## Sterols and oxysterols in histologically normal human liver

Liver biopsy tissue from adult surgical patients with normal histology was analysed as the reference group in a study of nonalcoholic fatty liver disease. Cholesterol, its biosynthetic precursors (lanosterol, desmosterol and others), dietary plant sterols, and oxidised cholesterol derivatives including bile-acid pathway intermediates were measured by targeted LC-MS/MS.

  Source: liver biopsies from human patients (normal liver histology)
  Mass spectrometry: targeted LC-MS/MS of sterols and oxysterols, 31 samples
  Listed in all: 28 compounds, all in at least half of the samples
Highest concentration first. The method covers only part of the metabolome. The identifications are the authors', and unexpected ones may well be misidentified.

  Cholesterol
  Campesterol
  Sitosterol
  Cholestanol
  7-Ketocholesterol
  7-Dehydrocholesterol
  8-Dehydrocholesterol
  14-Demethyllanosterol
  Desmosterol
  5,6beta-Epoxycholesterol
  Stigmasterol [seen in 29 of 31]
  Lanosterol
  7alpha-Hydroxycholesterol
  24-Oxocholesterol
  5,6alpha-Epoxycholesterol
  Stigmastanol
  24-Dihydrolanosterol [seen in 28 of 31]
  27-Hydroxycholesterol
  4beta-Hydroxycholesterol
  7alpha-Hydroxy-3-oxo-4-cholestene
  5alpha-Hydroxycholesterol
  Cholestenone
  22R-Hydroxycholesterol
  24S-Hydroxycholesterol
  14-Demethyl-14-dehydrolanosterol
  6alpha-Hydroxycholestanol [seen in 22 of 31]
  25-Hydroxycholesterol [seen in 28 of 31]
  24,25-Epoxycholesterol [seen in 30 of 31]

Cholesterol accounts for nearly all of the measured sterol. The plant sterols campesterol and sitosterol, which come from the diet, rank next, ahead of biosynthetic intermediates such as 7-dehydrocholesterol, desmosterol and lanosterol.